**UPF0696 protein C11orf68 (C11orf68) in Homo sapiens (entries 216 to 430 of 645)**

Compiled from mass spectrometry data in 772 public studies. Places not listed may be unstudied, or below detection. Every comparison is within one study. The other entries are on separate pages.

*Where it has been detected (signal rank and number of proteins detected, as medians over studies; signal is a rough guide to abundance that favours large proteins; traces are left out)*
myocardium	no. 1700 of 2800 (1 study)
pancreatic stellate cells	no. 2100 of 4200 (1 study)
KG-1a cells	no. 2500 of 6000 (1 study)
placenta barrier model	no. 2700 of 7000 (1 study)
NCI-H660 cells	no. 3100 of 9500 (1 study)
pericytes	no. 2600 of 6500 (1 study)
endometrium	no. 2000 of 4000 (1 study)
CD8+ T cells	no. 1600 of 2500 (2 studies, 1300 to 1900)
intrahepatic cholangiocarcinoma cell lines	no. 1700 of 2700 (1 study)
lentoid bodies	no. 3000 of 8700 (1 study)
bronchial epithelial cells (Homo sapiens with Severe acute respiratory syndrome coronavirus 2)	no. 2400 of 5400 (1 study)
THP-1 macrophages	no. 2400 of 5500 (3 studies, 1800 to 3400)
22Rv1 cells	no. 2400 of 5200 (5 studies, 1100 to 3300)
colon	no. 2200 of 4600 (4 studies, 1600 to 3300)
1BR3-hTERT cells	no. 2800 of 7400 (1 study)
brainstem	no. 2100 of 4000 (1 study)
JSQ-3 cells	no. 1900 of 3300 (1 study)
bone marrow mesenchymal progenitor cells	no. 1900 of 3500 (1 study)
induced neurons	no. 2900 of 7600 (3 studies, 1700 to 3300)
temporal cortex	no. 2300 of 4800 (2 studies, 2100 to 2500)
HCT116 cells	no. 2600 of 6300 (21 studies, middle half 2200 to 3500)
pancreatic stroma	no. 2400 of 5300 (1 study)
HFF-1 cells (Homo sapiens with Monkeypox virus)	no. 1800 of 3000 (1 study)
NCI-H2030 cells	no. 2500 of 5600 (2 studies, 2400 to 2500)
lung microvascular endothelial cells	no. 2200 of 4600 (1 study)
MCF7 and T47D cells	no. 2800 of 7400 (1 study)
bronchial epithelial cells (Homo sapiens with Severe acute respiratory syndrome-related coronavirus)	no. 2400 of 5400 (1 study)
parietal cortex	no. 2000 of 3700 (1 study)
Capan-2 cells	no. 2300 of 4900 (1 study)
cancer cell lines	no. 2800 of 6900 (2 studies, 2700 to 2800)
bronchial epithelial cells	no. 2500 of 5500 (1 study)
peripheral blood leukocytes	no. 2100 of 4100 (1 study)
temporal lobe	no. 2100 of 3800 (1 study)
femoral artery	no. 2000 of 3600 (1 study)
KM12C cells	no. 2800 of 6800 (1 study)
CD4+CCR6+ T cells	no. 2400 of 5000 (1 study)
colon cancer cells	no. 2600 of 6100 (1 study)
PSN1 cells	no. 3200 of 8900 (1 study)
neutrophils	no. 2200 of 4000 (2 studies, 2000 to 2300)
SK-N-SH cells (Homo sapiens with Severe acute respiratory syndrome coronavirus 2)	no. 2300 of 4600 (1 study)
HaCaT cells	no. 3200 of 9000 (2 studies, 2900 to 3600)
IGROV1 cells	no. 2500 of 5200 (1 study)
iPSC-derived myoblasts	no. 2600 of 5700 (1 study)
HCT-15 cells	no. 2600 of 5900 (2 studies, 1800 to 3500)
T24 cells	no. 3000 of 7700 (2 studies, 2700 to 3400)
blood neutrophils	no. 2200 of 4100 (5 studies, 1700 to 2600)
stem cell-derived islets	no. 2400 of 4700 (1 study)
LN-229 cells	no. 1800 of 2900 (1 study)
MCF7-TR cells	no. 1900 of 3100 (1 study)
osteoblasts	no. 2900 of 7100 (1 study)
WM239A cells	no. 2900 of 7200 (1 study)
luminal progenitor cells	no. 2600 of 5800 (1 study)
tear fluid	no. 2000 of 3200 (2 studies, 1900 to 2000)
MCF7 cells	no. 2800 of 6400 (18 studies, middle half 2400 to 3600)
RPMI-8226 cells	no. 2700 of 6200 (2 studies, 2400 to 3000)
dermal lymphatic endothelial cells	no. 2400 of 4600 (1 study)
keratinocytes	no. 2200 of 4100 (4 studies, 2000 to 2400)
pericytes (Homo sapiens with Human immunodeficiency virus 1 with Severe acute respiratory syndrome coronavirus 2)	no. 2800 of 6500 (1 study)
astrocytes	no. 2400 of 4800 (2 studies, 1500 to 3400)
kidney tubular epithelial cells	no. 3300 of 9200 (1 study)
QBI-293 cells	no. 2900 of 7000 (1 study)
renal proximal tubular epithelial cells (Homo sapiens with BK polyomavirus)	no. 2800 of 6400 (1 study)
motor cortex	no. 2000 of 3000 (1 study)
BT-549 cells	no. 2700 of 5900 (4 studies, 1800 to 4900)
AML cells	no. 2700 of 5700 (3 studies, 2100 to 3600)
JeKo-1 cells	no. 2600 of 5500 (1 study)
HepG2 cells	no. 3000 of 7000 (16 studies, middle half 2700 to 3300)
renal proximal tubular epithelial cells	no. 2900 of 6400 (1 study)
A-498 cells	no. 3100 of 7400 (1 study)
pericytes (Homo sapiens with Severe acute respiratory syndrome coronavirus 2)	no. 2900 of 6500 (1 study)
SK-HEP-1 cells	no. 2200 of 3600 (1 study)
A549 cells	no. 3100 of 7300 (15 studies, middle half 2700 to 3600)
kidney tubulointerstitium	no. 3000 of 6800 (1 study)
DKFZ-BT66 cells	no. 2700 of 5700 (1 study)
colon organoids	no. 3100 of 7500 (1 study)
colon submucosa/wall	no. 2000 of 3000 (1 study)
SK-BR-3 cells	no. 2700 of 5600 (1 study)
BT40 cells	no. 2500 of 4600 (1 study)
cortical organoids	no. 2700 of 5500 (2 studies, 2600 to 2800)
interventricular septum	no. 2700 of 5400 (1 study)
neural progenitor cells	no. 3100 of 7300 (3 studies, 2400 to 4300)
OKF6/TERT1 cells	no. 2400 of 4100 (1 study)
BE(2)-C cells	no. 3200 of 7400 (1 study)
brown adipocytes	no. 2000 of 3100 (1 study)
bladder cancer cell lines	no. 2600 of 4900 (1 study)
cartilage chondrocytes	no. 2000 of 3100 (1 study)
premotor cortex	no. 2200 of 3700 (1 study)
hepatic stellate cells	no. 2900 of 6400 (1 study)
hippocampal graft (Homo sapiens with Mus musculus)	no. 3200 of 7600 (1 study)
kidney organoids	no. 2300 of 3800 (2 studies, 2000 to 2500)
TIG-3 cells	no. 3000 of 6700 (1 study)
neuroepithelial stem cells	no. 2100 of 3200 (1 study)
RKO cells	no. 3100 of 7000 (5 studies, 1600 to 4200)
colon goblet cells	no. 3000 of 6800 (1 study)
neurons	no. 2800 of 5800 (1 study)
SW1463 cells	no. 3400 of 8600 (1 study)
occipital cortex	no. 2300 of 3800 (1 study)
AsPC-1 cells	no. 3000 of 6700 (1 study)
Tig120 fibroblasts	no. 2200 of 3500 (1 study)
K562 cells	no. 3000 of 6600 (16 studies, middle half 2300 to 3300)
breast	no. 3000 of 6600 (2 studies, 2300 to 3800)
D283 Med cells	no. 3700 of 9600 (1 study)
HUVEC-CS cells	no. 2900 of 5900 (1 study)
ovarian tumor	no. 3200 of 7300 (3 studies, 1900 to 3700)
osteosarcoma cells	no. 3200 of 7100 (1 study)
stem cell-derived cardiomyocyte aggregates	no. 2400 of 4000 (1 study)
transplanted colon organoids	no. 2600 of 4700 (1 study)
monocytes	no. 2400 of 3900 (1 study)
iPSC-derived neural cells	no. 3400 of 8300 (1 study)
MV4-11 cells	no. 3100 of 6700 (3 studies, 3100 to 3900)
mammary xenograft tumor (Homo sapiens with Mus musculus)	no. 3400 of 8100 (1 study)
PNT1A cells	no. 2800 of 5300 (1 study)
adipose-derived stem cells	no. 2100 of 3100 (1 study)
SKOV3-IP1 cells	no. 3000 of 6300 (1 study)
endothelial cells	no. 2500 of 4300 (1 study)
MKL-1 cells (Homo sapiens with Merkel cell polyomavirus)	no. 2400 of 3900 (1 study)
VL-17A cells	no. 3000 of 6100 (1 study)
soleus muscle	no. 2600 of 4700 (2 studies, 1300 to 3900)
glioblastoma primary cells	no. 2200 of 3200 (1 study)
sperm	no. 2700 of 5000 (3 studies, 2700 to 3600)
Hs 578T cells	no. 2900 of 5600 (2 studies, 2100 to 3700)
double-positive cells	no. 2900 of 5800 (1 study)
ME-1 cells	no. 2900 of 5800 (1 study)
heart left ventricle	no. 2900 of 5500 (3 studies, 1900 to 3400)
prostate cancer cells	no. 3800 of 9600 (1 study)
iPSC-derived cardiomyocyte differentiation culture	no. 2600 of 4400 (1 study)
white matter	no. 2300 of 3600 (3 studies, 1200 to 3100)
hESC-derived organoids	no. 3300 of 7200 (1 study)
bone marrow plasma cells	no. 2400 of 3900 (1 study)
iPSC-derived astrocytes (Homo sapiens with JC polyomavirus)	no. 3400 of 7600 (1 study)
pancreatic tumor	no. 3500 of 8200 (2 studies, 3100 to 4000)
K029A cells	no. 3100 of 6300 (1 study)
prefrontal cortex	no. 3600 of 8500 (1 study)
induced pluripotent stem cells	no. 3500 of 7800 (9 studies, middle half 3000 to 3700)
DLD-1 cells	no. 3500 of 7800 (4 studies, 2400 to 4100)
NCI-H23 cells	no. 3100 of 6100 (2 studies, 2100 to 4100)
NCI-H292 cells	no. 3100 of 6000 (1 study)
HMC3 cells	no. 3600 of 8100 (2 studies, 3200 to 3900)
HPAC cells	no. 3100 of 6100 (1 study)
Huh7 cells (Homo sapiens with Severe acute respiratory syndrome coronavirus 2)	no. 2600 of 4200 (1 study)
iPSC-derived cardiomyocytes	no. 3200 of 6400 (4 studies, 2000 to 3800)
Calu-3 cells (Homo sapiens with Severe acute respiratory syndrome coronavirus 2)	no. 3400 of 7400 (4 studies, 2400 to 4200)
Caco-2 cells	no. 3400 of 7100 (2 studies, 2200 to 4500)
MCF10A cells	no. 3400 of 7200 (5 studies, 2800 to 4300)
HSMM-C3 cells	no. 2600 of 4100 (1 study)
high-grade glioma	no. 2700 of 4600 (1 study)
OV81.2 cells	no. 3400 of 7200 (1 study)
KG-1 cells	no. 3100 of 6000 (1 study)
HFFF-TERT fibroblasts	no. 3400 of 6900 (2 studies, 3300 to 3400)
SCaBER cells	no. 3000 of 5400 (1 study)
liver	no. 2800 of 4800 (10 studies, middle half 2300 to 3300)
pancreas	no. 3200 of 6200 (3 studies, 1300 to 3700)
fibroblasts (Homo sapiens with human cytomegalovirus)	no. 3300 of 6600 (1 study)
pheochromocytoma cells	no. 2500 of 3600 (1 study)
SKM-1 cells	no. 3200 of 6000 (1 study)
pelvis	no. 3000 of 5400 (1 study)
cultured cancer cells	no. 3700 of 8300 (1 study)
HepAD38 cells	no. 2700 of 4400 (1 study)
lung	no. 3100 of 5800 (5 studies, 1800 to 3200)
TEX cells	no. 3400 of 6800 (1 study)
jejunal enterocytes	no. 3200 of 6200 (1 study)
kidney tubules	no. 2900 of 5000 (1 study)
oral squamous cell carcinoma	no. 2800 of 4600 (1 study)
microglia	no. 3500 of 7200 (1 study)
kidney	no. 3000 of 5400 (2 studies, 2100 to 4000)
HEK293T cells	no. 3500 of 7400 (15 studies, middle half 2600 to 4000)
HEK293 cells	no. 3500 of 7300 (19 studies, middle half 3100 to 4200)
aortic valve	no. 2600 of 3800 (1 study)
iPSC-derived midbrain progenitor cells	no. 3400 of 6700 (1 study)
HL-60 cells	no. 3100 of 5500 (2 studies, 2200 to 3900)
Flp-In 293 cells	no. 3600 of 7700 (1 study)
HCCLM3 cells	no. 3200 of 5800 (1 study)
giant cell tumor of bone cells	no. 3500 of 7000 (1 study)
A549 cells (Homo sapiens with Severe acute respiratory syndrome coronavirus 2)	no. 3200 of 6000 (2 studies, 3000 to 3400)
adrenal gland	no. 3500 of 6900 (2 studies, 2800 to 4100)
SET-2 cells	no. 3200 of 5900 (1 study)
WaGa cells (Homo sapiens with Merkel cell polyomavirus)	no. 2700 of 4200 (1 study)
Calu-3 cells	no. 3600 of 7400 (2 studies, 2500 to 4800)
tonsil	no. 3000 of 5000 (1 study)
CD8+ CAR-T cells	no. 3400 of 6400 (1 study)
Caco-2 cells (Homo sapiens with Severe acute respiratory syndrome coronavirus 2)	no. 3300 of 6100 (2 studies, 2100 to 4500)
left atrium	no. 3100 of 5300 (1 study)
Ewing sarcoma cells	no. 3600 of 7300 (1 study)
A549 cells (Homo sapiens with Influenza B virus)	no. 3100 of 5300 (1 study)
Burkitt lymphoma tumor	no. 3000 of 4900 (1 study)
MAST109 cells	no. 4000 of 8700 (1 study)
cervical squamous cell carcinoma cells	no. 3400 of 6300 (1 study)
HFFF-TERT fibroblasts (Homo sapiens with Vaccinia virus)	no. 3600 of 6900 (2 studies, 3500 to 3700)
hippocampus	no. 2800 of 4200 (3 studies, 2000 to 2800)
astrocytes (Homo sapiens with Severe acute respiratory syndrome coronavirus 2)	no. 3200 of 5600 (1 study)
T2 cells	no. 3000 of 4700 (1 study)
iPSC-derived neuronal cells	no. 3800 of 7600 (1 study)
OCI-AML3 cells	no. 2900 of 4500 (2 studies, 2000 to 3800)
NCI-H929 cells	no. 4000 of 8500 (1 study)
LS1034 cells	no. 3800 of 7900 (1 study)
HAP1 cells	no. 3700 of 7400 (6 studies, 3400 to 4800)
pancreatic duct-like organoids	no. 3100 of 5200 (2 studies, 2800 to 3400)
Jurkat cells	no. 3600 of 6800 (9 studies, middle half 3200 to 4300)
LS174T cells	no. 3400 of 6000 (1 study)
HFF-1 cells (Homo sapiens with Human betaherpesvirus 5)	no. 3100 of 5100 (1 study)
Mast97 cells	no. 4100 of 8700 (1 study)
mammary epithelial and breast cancer cell lines	no. 2900 of 4300 (1 study)
telencephalic organoids	no. 3400 of 5900 (1 study)
EOL-1 cells	no. 3400 of 5900 (1 study)
HFFF-TERT fibroblasts (Homo sapiens with Human betaherpesvirus 5)	no. 3700 of 7000 (2 studies, 3300 to 4200)
skin tumor	no. 3600 of 6500 (1 study)
A549 cells (Homo sapiens with Simian adenovirus Y25 with Severe acute respiratory syndrome coronavirus 2)	no. 3600 of 6400 (1 study)
MDA-MB-468 cells	no. 3700 of 6700 (3 studies, 3000 to 3800)
A549 cells (Homo sapiens with Human adenovirus C serotype 5)	no. 3400 of 5600 (1 study)
SW480 cells	no. 3900 of 7400 (6 studies, 2400 to 6100)
THP-1 cells	no. 3500 of 6100 (4 studies, 2800 to 4000)
astrocytes (Homo sapiens with Human immunodeficiency virus 1 with Severe acute respiratory syndrome coronavirus 2)	no. 3400 of 5600 (1 study)
embryoid bodies	no. 3800 of 7200 (1 study)
HEK293 Flp-In cells	no. 4200 of 8400 (1 study)
JJN-3 cells	no. 4200 of 8400 (1 study)